fkbp1ab peptidylprolyl isomerase, Danio rerio

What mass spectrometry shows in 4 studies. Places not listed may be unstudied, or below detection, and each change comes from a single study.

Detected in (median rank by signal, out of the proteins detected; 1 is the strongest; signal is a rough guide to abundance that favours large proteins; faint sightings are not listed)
• PAC2 cells — #870 of 6400 (1 study)
• telencephalon — #490 of 700 (1 study)
• liver — #1500 of 5200 (1 study)

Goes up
• whole eyes of adult zebrafish | bbs1 knockout vs wild type | quantified only in bbs1 knockout (n=4)
• zebrafish PAC2 embryonic cell line cultured cells | day 14 (stationary phase) vs day 8 (exponential phase) | 1.5× (n=4)
• zebrafish PAC2 embryonic cell line cultured cells | day 28 (late stationary phase) vs day 4 (early exponential phase) | 2.1× (n=3)
• zebrafish PAC2 embryonic cell line cultured cells | day 18 (early stationary phase) vs day 7 (mid-exponential phase) | 1.6× (n=3)